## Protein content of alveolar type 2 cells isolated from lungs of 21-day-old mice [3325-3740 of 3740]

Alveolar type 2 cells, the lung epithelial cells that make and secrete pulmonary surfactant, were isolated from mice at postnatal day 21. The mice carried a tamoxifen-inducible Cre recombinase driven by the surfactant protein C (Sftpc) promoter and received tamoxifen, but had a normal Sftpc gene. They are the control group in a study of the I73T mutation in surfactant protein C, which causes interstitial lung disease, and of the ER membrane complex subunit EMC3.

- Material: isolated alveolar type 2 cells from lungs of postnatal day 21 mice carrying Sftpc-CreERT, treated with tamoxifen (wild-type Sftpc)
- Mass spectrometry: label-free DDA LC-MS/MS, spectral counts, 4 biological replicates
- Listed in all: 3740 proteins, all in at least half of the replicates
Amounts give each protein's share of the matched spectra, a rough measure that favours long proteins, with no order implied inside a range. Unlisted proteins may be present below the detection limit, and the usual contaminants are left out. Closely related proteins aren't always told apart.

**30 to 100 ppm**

| Gene name | Name |
| --- | --- |
| 1810009N02Rik | Uncharacterized protein |
| Aaas | Aladin |
| Abcf3 | ATP-binding cassette sub-family F member 3 |
| Abhd12 | Lysophosphatidylserine lipase ABHD12 |
| Acad12 | Acyl-Coenzyme A dehydrogenase family, member 12 |
| Acox3 | Peroxisomal acyl-coenzyme A oxidase 3 |
| Afg1l | AFG1-like ATPase |
| Agap3 | Arf-GAP with GTPase, ANK repeat and PH domain-containing protein 3 |
| Agpat2 | 1-acyl-sn-glycerol-3-phosphate acyltransferase beta |
| Ahnak2 | AHNAK nucleoprotein 2 |
| Akr1e2 | 1,5-anhydro-D-fructose reductase |
| Alg1 | Chitobiosyldiphosphodolichol beta-mannosyltransferase |
| Alg9 | Alpha-1,2-mannosyltransferase ALG9 |
| Alkbh5 | RNA demethylase ALKBH5 |
| Alox15 | Polyunsaturated fatty acid lipoxygenase ALOX15 |
| Ankrd13a | Ankyrin repeat domain-containing protein 13A |
| Anks1a | Ankyrin repeat and SAM domain-containing protein 1A |
| Arhgap31 | Rho GTPase-activating protein 31 |
| Arhgef40 | Rho guanine nucleotide exchange factor 40 |
| Arid1b | AT-rich interactive domain-containing protein 1B |
| Ascc3 | Activating signal cointegrator 1 complex subunit 3 |
| Asf1a | Histone chaperone ASF1A |
| Asns | Asparagine synthetase [glutamine-hydrolyzing] |
| Atp6ap1 | V-type proton ATPase subunit S1 |
| B4galnt1 | Beta-1,4 N-acetylgalactosaminyltransferase 1 |
| B4galt1 | Beta-1,4-galactosyltransferase 1 |
| Bag2 | BAG family molecular chaperone regulator 2 |
| Bbs1 | BBSome complex member BBS1 |
| Bbs2 | BBSome complex member BBS2 |
| Bcl2l14 | Apoptosis facilitator Bcl-2-like protein 14 |
| Bcl7c | B-cell CLL/lymphoma 7 protein family member C |
| Brcc3 | Lys-63-specific deubiquitinase BRCC36 |
| Brix1 | Ribosome biogenesis protein BRX1 homolog |
| Brox | BRO1 domain-containing protein BROX |
| Camk1 | Calcium/calmodulin-dependent protein kinase type 1 |
| Ccdc124 | Coiled-coil domain-containing protein 124 |
| Ccdc43 | Coiled-coil domain-containing protein 43 |
| Ccdc6 | Coiled-coil domain-containing protein 6 |
| Cds1 | Phosphatidate cytidylyltransferase 1 |
| Cenpa | Histone H3-like centromeric protein A |
| Cep89 | Centrosomal protein of 89 kDa |
| Cers5 | Ceramide synthase 5 |
| Ces1f | Carboxylesterase 1F |
| Cfap300 | Cilia- and flagella-associated protein 300 |
| Chchd5 | Coiled-coil-helix-coiled-coil-helix domain-containing protein 5 |
| Chmp1b1 | Charged multivesicular body protein 1B1 |
| Chordc1 | Cysteine and histidine-rich domain-containing protein 1 |
| Cib1 | Calcium and integrin-binding protein 1 |
| Clmn | Calmin |
| Cmtm4 | CKLF-like MARVEL transmembrane domain-containing protein 4 |
| Cnot7 | CCR4-NOT transcription complex subunit 7 |
| Cnpy4 | Protein canopy homolog 4 |
| Coa7 | Cytochrome c oxidase assembly factor 7 |
| Cog3 | Conserved oligomeric Golgi complex subunit 3 |
| Col4a5 | Collagen IV NC1 domain-containing protein |
| Cops7b | COP9 signalosome complex subunit 7b |
| Crebbp | Histone lysine acetyltransferase CREBBP |
| Creg1 | Protein CREG1 |
| Csk | Tyrosine-protein kinase CSK |
| Ctr9 | RNA polymerase-associated protein CTR9 homolog |
| Cuta | Protein CutA |
| Dag1 | Dystroglycan 1 |
| Dctn5 | Dynactin subunit 5 |
| Ddx20 | Probable ATP-dependent RNA helicase DDX20 |
| Dera | Deoxyribose-phosphate aldolase |
| Derl1 | Derlin-1 |
| Dgat1 | Diacylglycerol O-acyltransferase 1 |
| Dhdh | Trans-1,2-dihydrobenzene-1,2-diol dehydrogenase |
| Dhfr | Dihydrofolate reductase |
| Dhodh | Dihydroorotate dehydrogenase (quinone), mitochondrial |
| Diaph2 | Protein diaphanous homolog 2 |
| Dido1 | Death-inducer obliterator 1 |
| Dmac2l | ATP synthase subunit s, mitochondrial |
| Dnaaf1 | Dynein axonemal assembly factor 1 |
| Dnah10 | Dynein, axonemal, heavy chain 10 |
| Dnmt1 | DNA (cytosine-5)-methyltransferase 1 |
| Dock8 | Dedicator of cytokinesis protein 8 |
| Dpp7 | Dipeptidyl peptidase 2 |
| Drg2 | Developmentally-regulated GTP-binding protein 2 |
| Dtna | Dystrobrevin alpha |
| Dync2li1 | Cytoplasmic dynein 2 light intermediate chain 1 |
| Efl1 | Elongation factor-like GTPase 1 |
| Eif4ebp2 | Eukaryotic translation initiation factor 4E-binding protein 2 |
| Ep300 | Histone acetyltransferase p300 |
| Ephb3 | Ephrin type-B receptor 3 |
| Erlec1 | Endoplasmic reticulum lectin 1 |
| Erlin1 | Erlin-1 |
| Esrp1 | Epithelial splicing regulatory protein 1 |
| Exoc3 | Exocyst complex component 3 |
| Exosc2 | Exosome complex component RRP4 |
| Fam114a1 | Protein Noxp20 |
| Far1 | Fatty acyl-CoA reductase 1 |
| Fndc3a | Fibronectin type-III domain-containing protein 3A |
| Fndc3b | Fibronectin type III domain-containing protein 3B |
| Frmd8 | FERM domain-containing protein 8 |
| Fsip2 | Fibrous sheath-interacting protein 2 |
| Fuca1 | Tissue alpha-L-fucosidase |
| Gba1 | Lysosomal acid glucosylceramidase |
| Gm11992 | Uncharacterized protein C7orf57 homolog |
| Gm2a | Ganglioside GM2 activator |
| Gnpnat1 | Glucosamine 6-phosphate N-acetyltransferase |
| Gorasp1 | Golgi reassembly-stacking protein 1 |
| Gosr1 | Golgi SNAP receptor complex member 1 |
| Gpm6a | Neuronal membrane glycoprotein M6-a |
| Gpr107 | Protein GPR107 |
| Gpr108 | Protein GPR108 |
| Gsdmd | Gasdermin-D |
| Gtf2b | Transcription initiation factor IIB |
| Hdac2 | Histone deacetylase 2 |
| Hmgn3 | High mobility group nucleosome-binding domain-containing protein 3 |
| Hsbp1 | Heat shock factor-binding protein 1 |
| Igbp1 | Immunoglobulin-binding protein 1 |
| IntS13 | Integrator complex subunit 13 |
| Ints5 | Integrator complex subunit 5 |
| Ints9 | Integrator complex subunit 9 |
| Ipo13 | Importin-13 |
| Isca2 | Iron-sulfur cluster assembly 2 homolog, mitochondrial |
| Isy1 | Pre-mRNA-splicing factor ISY1 homolog |
| Itga1 | Integrin alpha-1 |
| Jmjd7 | Bifunctional peptidase and (3S)-lysyl hydroxylase Jmjd7 |
| Kif3b | Kinesin-like protein KIF3B |
| Lamtor5 | Ragulator complex protein LAMTOR5 |
| Ldah | Lipid droplet-associated hydrolase |
| Lmcd1 | LIM and cysteine-rich domains protein 1 |
| Lmf1 | Lipase maturation factor 1 |
| Lnpep | Leucyl-cystinyl aminopeptidase |
| Lpin2 | Phosphatidate phosphatase LPIN2 |
| Lrrc40 | Leucine-rich repeat-containing protein 40 |
| Lrrc57 | Leucine-rich repeat-containing protein 57 |
| Lsm7 | U6 snRNA-associated Sm-like protein LSm7 |
| Magi3 | Membrane-associated guanylate kinase, WW and PDZ domain-containing protein 3 |
| Map1lc3a | Microtubule-associated protein 1 light chain 3 alpha |
| Mfn2 | Mitofusin-2 |
| Mgat2 | Alpha-1,6-mannosyl-glycoprotein 2-beta-N-acetylglucosaminyltransferase |
| Micu1 | Calcium uptake protein 1, mitochondrial |
| Mns1 | Meiosis-specific nuclear structural protein 1 |
| Mpdu1 | Mannose-P-dolichol utilization defect 1 protein |
| Mrpl28 | Large ribosomal subunit protein bL28m |
| Mrpl39 | Large ribosomal subunit protein mL39 |
| Mrps22 | Small ribosomal subunit protein mS22 |
| Mrps23 | Small ribosomal subunit protein mS23 |
| Mrps30 | Large ribosomal subunit protein mL65 |
| Mrps9 | Small ribosomal subunit protein uS9m |
| Mta3 | Metastasis-associated protein MTA3 |
| Mtm1 | Myotubularin |
| Naa12 | N-terminal amino-acid N(alpha)-acetyltransferase NatA |
| Naa25 | N-alpha-acetyltransferase 25, NatB auxiliary subunit |
| Naaladl2 | N-acetylated alpha-linked acidic dipeptidase-like 2 |
| Nae1 | NEDD8-activating enzyme E1 regulatory subunit |
| Naprt | Nicotinate phosphoribosyltransferase |
| Nbeal1 | Neurobeachin like 1 |
| Ncbp3 | Nuclear cap-binding protein subunit 3 |
| Ndel1 | Nuclear distribution protein nudE-like 1 |
| Ndrg2 | Protein NDRG2 |
| Necap2 | Adaptin ear-binding coat-associated protein 2 |
| Nectin4 | Nectin-4 |
| Nek9 | Serine/threonine-protein kinase Nek9 |
| Nelfb | Negative elongation factor B |
| Nipbl | Nipped-B-like protein |
| Nisch | Nischarin |
| Nme5 | Nucleoside diphosphate kinase homolog 5 |
| Nt5dc2 | 5'-nucleotidase domain containing 2 |
| Nudt16l1 | Tudor-interacting repair regulator protein |
| Nup58 | Nucleoporin p58/p45 |
| Ogfr | Opioid growth factor receptor |
| Opa3 | Optic atrophy 3 protein homolog |
| Otud4 | OTU domain-containing protein 4 |
| Oxr1 | Oxidation resistance protein 1 |
| Pals2 | Protein PALS2 |
| Papola | Poly(A) polymerase alpha |
| Patj | InaD-like protein |
| Pdpr | Pyruvate dehydrogenase phosphatase regulatory subunit, mitochondrial |
| Pigr | Polymeric immunoglobulin receptor |
| Pih1d1 | PIH1 domain-containing protein 1 |
| Pik3c2a | Phosphatidylinositol 4-phosphate 3-kinase C2 domain-containing subunit alpha |
| Pik3r4 | Phosphoinositide 3-kinase regulatory subunit 4 |
| Pin1 | Peptidyl-prolyl cis-trans isomerase NIMA-interacting 1 |
| Pitpnm2 | Membrane-associated phosphatidylinositol transfer protein 2 |
| Plaat3 | Phospholipase A and acyltransferase 3 |
| Plbd1 | Phospholipase B-like 1 |
| Plgrkt | Plasminogen receptor (KT) |
| Ppfia1 | Liprin-alpha 1 |
| Ppm1l | Protein phosphatase 1L |
| Ppp1r14a | Protein phosphatase 1 regulatory subunit 14A |
| Prkd1 | Serine/threonine-protein kinase D1 |
| Psph | Phosphoserine phosphatase |
| Pter | N-acetyltaurine hydrolase |
| Ptgfrn | Prostaglandin F2 receptor negative regulator |
| Ptp4a2 | Protein tyrosine phosphatase type IVA 2 |
| Ptpn2 | Tyrosine-protein phosphatase non-receptor type 2 |
| Pttg1ip | Pituitary tumor-transforming gene 1 protein-interacting protein |
| Q6PIU9 | Uncharacterized protein FLJ45252 homolog |
| Qrich1 | Transcriptional regulator QRICH1 |
| Rab4b | Ras-related protein Rab-4B |
| Rabgef1 | Rab5 GDP/GTP exchange factor |
| Rac3 | Ras-related C3 botulinum toxin substrate 3 |
| Rassf2 | Ras association domain-containing protein 2 |
| Rbms1 | RNA-binding motif, single-stranded-interacting protein 1 |
| Rbpj | Recombining binding protein suppressor of hairless |
| Rdh10 | Retinol dehydrogenase 10 |
| Rint1 | RAD50-interacting protein 1 |
| Rp2 | Protein XRP2 |
| Rsf1 | Remodeling and spacing factor 1 |
| Rtn2 | Reticulon-2 |
| Saal1 | Protein SAAL1 |
| Safb2 | Scaffold attachment factor B2 |
| Sap30l | Histone deacetylase complex subunit SAP30L |
| Scamp2 | Secretory carrier-associated membrane protein 2 |
| Serhl | Serine hydrolase-like protein |
| Sh2d4a | SH2 domain-containing protein 4A |
| Shc1 | SHC-transforming protein 1 |
| Sil1 | Nucleotide exchange factor SIL1 |
| Slc27a4 | Long-chain fatty acid transport protein 4 |
| Slc67a1 | Solute carrier family 22 member 18 |
| Smad2 | Mothers against decapentaplegic homolog 2 |
| Smad4 | Mothers against decapentaplegic homolog 4 |
| Snrpf | Small nuclear ribonucleoprotein F |
| Snx30 | Sorting nexin-30 |
| Sod3 | Extracellular superoxide dismutase [Cu-Zn] |
| Sorcs2 | VPS10 domain-containing receptor SorCS2 |
| Spag7 | Sperm-associated antigen 7 |
| Specc1 | Cytospin-B |
| Spice1 | Spindle and centriole-associated protein 1 |
| Sra1 | Steroid receptor RNA activator 1 |
| Stambp | STAM-binding protein |
| Stk24 | Serine/threonine-protein kinase 24 |
| Syngr1 | Synaptogyrin-1 |
| Taf4 | TATA-box binding protein associated factor 4 |
| Tapt1 | Transmembrane anterior posterior transformation protein 1 |
| Tbc1d9b | TBC1 domain family member 9B |
| Tbcc | Tubulin-specific chaperone C |
| Tctn2 | Tectonic-2 |
| Tdrd3 | Tudor domain-containing protein 3 |
| Terf2ip | Telomeric repeat-binding factor 2-interacting protein 1 |
| Thumpd3 | tRNA (guanine(6)-N(2))-methyltransferase THUMP3 |
| Tia1 | Cytotoxic granule associated RNA binding protein TIA1 |
| Tmed1 | Transmembrane emp24 domain-containing protein 1 |
| Tmem237 | Transmembrane protein 237 |
| Tmem41b | Transmembrane protein 41B |
| Tmem67 | Meckelin |
| Tomm20 | Mitochondrial import receptor subunit TOM20 homolog |
| Tppp | Tubulin polymerization-promoting protein |
| Tram1 | Translocating chain-associated membrane protein 1 |
| Trim56 | E3 ubiquitin-protein ligase TRIM56 |
| Trir | Telomerase RNA component interacting RNase |
| Ttf1 | Transcription termination factor 1 |
| Tubb6 | Tubulin beta-6 chain |
| Uck1 | Uridine-cytidine kinase 1 |
| Ulk4 | Serine/threonine-protein kinase ULK4 |
| Usp19 | Ubiquitin carboxyl-terminal hydrolase 19 |
| Vamp2 | Vesicle-associated membrane protein 2 |
| Vamp5 | Vesicle-associated membrane protein 5 |
| Vps13a | Intermembrane lipid transfer protein VPS13A |
| Vps18 | Vacuolar protein sorting-associated protein 18 homolog |
| Vps28 | Vacuolar protein sorting-associated protein 28 homolog |
| Vps33a | Vacuolar protein sorting-associated protein 33A |
| Vps33b | Vacuolar protein sorting-associated protein 33B |
| Vps35l | VPS35 endosomal protein-sorting factor-like |
| Vps51 | Vacuolar protein sorting-associated protein 51 homolog |
| Wdr48 | WD repeat-containing protein 48 |
| Wfs1 | Wolframin |
| Xylb | Xylulose kinase |
| Yipf5 | Protein YIPF5 |
| Yipf6 | Protein YIPF6 |
| Zc3h11a | Zinc finger CCCH domain-containing protein 11A |
| Zdhhc3 | Palmitoyltransferase ZDHHC3 |
| Zftraf1 | Zinc finger TRAF-type-containing protein 1 |
| Znf207 | BUB3-interacting and GLEBS motif-containing protein ZNF207 |

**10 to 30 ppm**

| Gene | Protein |
| --- | --- |
| Aamdc | Mth938 domain-containing protein |
| Abcb10 | ATP-binding cassette sub-family B member 10, mitochondrial |
| Adipoq | Adiponectin |
| Akip1 | A-kinase-interacting protein 1 |
| Aox1 | Aldehyde oxidase 1 |
| Arhgap5 | Rho GTPase-activating protein 5 |
| Arhgdib | Rho GDP-dissociation inhibitor 2 |
| Armc1 | Armadillo repeat-containing protein 1 |
| Armh3 | Armadillo-like helical domain-containing protein 3 |
| Atad2b | ATPase family, AAA domain containing 2B |
| Atmin | ATM interactor |
| Bet1l | BET1-like protein |
| Bloc1s2 | Biogenesis of lysosome-related organelles complex 1 subunit 2 |
| C6 | Complement component C6 |
| Ccdc13 | Coiled-coil domain-containing protein 13 |
| Ccdc138 | Coiled-coil domain-containing protein 138 |
| Ccdc9 | Coiled-coil domain-containing protein 9 |
| Cdc40 | Pre-mRNA-processing factor 17 |
| Cep164 | Centrosomal protein of 164 kDa |
| Cep78 | Centrosomal protein of 78 kDa |
| Cep95 | Centrosomal protein of 95 kDa |
| Cfap126 | Protein Flattop |
| Chp1 | Calcineurin B homologous protein 1 |
| Cnot9 | CCR4-NOT transcription complex subunit 9 |
| Cog1 | Conserved oligomeric Golgi complex subunit 1 |
| Cog2 | Conserved oligomeric Golgi complex subunit 2 |
| Colec12 | Collectin-12 |
| Coq6 | Ubiquinone biosynthesis monooxygenase COQ6, mitochondrial |
| Coro1a | Coronin-1A |
| D2hgdh | D-2-hydroxyglutarate dehydrogenase, mitochondrial |
| Dcun1d1 | DCN1-like protein 1 |
| Dhcr7 | 7-dehydrocholesterol reductase |
| Dhx16 | Pre-mRNA-splicing factor ATP-dependent RNA helicase DHX16 |
| Dpt | Dermatopontin |
| Dtnb | Dystrobrevin beta |
| Dym | Dymeclin |
| Ears2 | Nondiscriminating glutamyl-tRNA synthetase EARS2, mitochondrial |
| Eif2ak2 | Interferon-induced, double-stranded RNA-activated protein kinase |
| Eif2b3 | Translation initiation factor eIF2B subunit gamma |
| Eln | Elastin |
| Enkur | Enkurin |
| Entpd1 | Ectonucleoside triphosphate diphosphohydrolase 1 |
| Erich3 | Glutamate rich 3 |
| Exosc4 | Exosome complex component RRP41 |
| Fabp3 | Fatty acid-binding protein, heart |
| Fam76b | Protein FAM76B |
| Fblim1 | Filamin-binding LIM protein 1 |
| Fbxw26 | F-box and WD-40 domain protein 26 |
| Fibp | Acidic fibroblast growth factor intracellular-binding protein |
| Fyttd1 | UAP56-interacting factor |
| Gabpb1 | GA-binding protein subunit beta-1 |
| Galns | N-acetylgalactosamine-6-sulfatase |
| Gca | Grancalcin |
| Gfer | FAD-linked sulfhydryl oxidase ALR |
| Gucy1a1 | Guanylate cyclase soluble subunit alpha-1 |
| H2Eb | MHC class II antigen |
| Heatr1 | HEAT repeat-containing protein 1 |
| Heatr5b | HEAT repeat-containing protein 5B |
| Hexa | Beta-hexosaminidase subunit alpha |
| Hmox1 | Heme oxygenase 1 |
| Hras | GTPase HRas |
| Hspbp1 | Hsp70-binding protein 1 |
| Ifit3 | Interferon-induced protein with tetratricopeptide repeats 3 |
| Ift43 | Intraflagellar transport protein 43 homolog |
| Iigp1 | Interferon-inducible GTPase 1 |
| Ints1 | Integrator complex subunit 1 |
| Iqcb1 | IQ calmodulin-binding motif-containing protein 1 |
| Isoc2a | Isochorismatase domain-containing protein 2A |
| Iws1 | Protein IWS1 homolog |
| Kat7 | Histone acetyltransferase KAT7 |
| Kcmf1 | E3 ubiquitin-protein ligase KCMF1 |
| Kctd10 | BTB/POZ domain-containing adapter for CUL3-mediated RhoA degradation protein 3 |
| Kif27 | Kinesin-like protein KIF27 |
| Lars2 | Probable leucine--tRNA ligase, mitochondrial |
| Lcn2 | Neutrophil gelatinase-associated lipocalin |
| Lman2l | VIP36-like protein |
| Lmtk2 | Serine/threonine-protein kinase LMTK2 |
| Lrrn4 | Leucine-rich repeat neuronal protein 4 |
| Lsp1 | Lymphocyte-specific protein 1 |
| Lsr | Lipolysis-stimulated lipoprotein receptor |
| Magix | PDZ domain-containing protein MAGIX |
| Map2k4 | Dual specificity mitogen-activated protein kinase kinase 4 |
| Mcat | Malonyl-CoA-acyl carrier protein transacylase, mitochondrial |
| Mcm3 | DNA replication licensing factor MCM3 |
| Mrps6 | Small ribosomal subunit protein bS6m |
| Msh6 | DNA mismatch repair protein Msh6 |
| Naglu | Alpha-N-acetylglucosaminidase |
| Nbea | Neurobeachin |
| Nck2 | Cytoplasmic protein NCK2 |
| Oard1 | ADP-ribose glycohydrolase OARD1 |
| Ormdl3 | ORM1-like protein 3 |
| Osbpl8 | Oxysterol-binding protein-related protein 8 |
| Paf1 | RNA polymerase II-associated factor 1 homolog |
| Pard3 | Partitioning defective 3 homolog |
| Parp4 | Protein mono-ADP-ribosyltransferase PARP4 |
| Pcmt1 | Protein-L-isoaspartate(D-aspartate) O-methyltransferase |
| Pdlim4 | PDZ and LIM domain protein 4 |
| Pfdn4 | Prefoldin subunit 4 |
| Plekhd1 | Pleckstrin homology domain-containing family D member 1 |
| Polb | DNA polymerase beta |
| Polr2i | DNA-directed RNA polymerase II subunit RPB9 |
| Ppp2ca | Serine/threonine-protein phosphatase 2A catalytic subunit alpha isoform |
| Prkdc | DNA-dependent protein kinase catalytic subunit |
| Prom1 | Prominin-1 |
| Prrc2a | Protein PRRC2A |
| Ptdss2 | Phosphatidylserine synthase 2 |
| Rab23 | Ras-related protein Rab-23 |
| Rabl2 | Rab-like protein 2A |
| Rabl6 | Rab-like protein 6 |
| Rbbp6 | E3 ubiquitin-protein ligase RBBP6 |
| Rbm5 | RNA-binding protein 5 |
| Relch | RAB11-binding protein RELCH |
| Rictor | Rapamycin-insensitive companion of mTOR |
| Rnf7 | RING-box protein 2 |
| Rpgrip1l | Protein fantom |
| Rragc | Ras-related GTP-binding protein C |
| Rrm1 | Ribonucleoside-diphosphate reductase large subunit |
| S100g | Protein S100-G |
| Selenof | Selenoprotein F |
| Sepsecs | O-phosphoseryl-tRNA(Sec) selenium transferase |
| Sirt5 | NAD-dependent protein deacylase sirtuin-5, mitochondrial |
| Slc25a16 | Solute carrier family 25 member 16 |
| Slco4c1 | Solute carrier organic anion transporter family member 4C1 |
| Snf8 | Vacuolar-sorting protein SNF8 |
| Snrnp27 | U4/U6.U5 small nuclear ribonucleoprotein 27 kDa protein |
| Snx18 | Sorting nexin-18 |
| Sp100 | Nuclear autoantigen Sp-100 |
| Spryd4 | SPRY domain-containing protein 4 |
| Taf10 | Transcription initiation factor TFIID subunit 10 |
| Tcirg1 | V-type proton ATPase subunit a |
| Tha1 | L-threonine aldolase |
| Tma7 | Translation machinery-associated protein 7 |
| Tmem147 | BOS complex subunit TMEM147 |
| Tmem167a | Protein kish-A |
| Tmem63b | Mechanosensitive cation channel TMEM63B |
| Tpo | Thyroid peroxidase |
| Trappc6b | Trafficking protein particle complex subunit 6B |
| Trmt112 | Multifunctional methyltransferase subunit TRM112-like protein |
| Trrap | Transformation/transcription domain-associated protein |
| Tsr1 | Pre-rRNA-processing protein TSR1 homolog |
| Ube2o | (E3-independent) E2 ubiquitin-conjugating enzyme UBE2O |
| Usp8 | Ubiquitin carboxyl-terminal hydrolase 8 |
| Vac14 | Protein VAC14 homolog |
| Vps26b | Vacuolar protein sorting-associated protein 26B |
| Xrn1 | 5'-3' exoribonuclease 1 |
| Zbtb8os | Protein archease |
| Zdbf2 | DBF4-type zinc finger-containing protein 2 homolog |
| Znrd2 | Protein ZNRD2 |